Rattus norvegicus Pdss2 – All trans-polyprenyl-diphosphate synthase PDSS2

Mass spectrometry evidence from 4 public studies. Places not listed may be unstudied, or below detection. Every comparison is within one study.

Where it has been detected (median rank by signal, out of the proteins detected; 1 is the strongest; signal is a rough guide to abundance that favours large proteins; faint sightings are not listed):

cultured neuronal cells: no. 420 of 6300 (1 study)
heart: no. 4300 of 6500 (2 studies, 4200 to 4400)
INS-1E cells: no. 6800 of 10000 (1 study)

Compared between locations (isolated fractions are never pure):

Rattus norvegicus INS-1E cells; membrane fraction vs total lysate: 1.9× higher (n=3)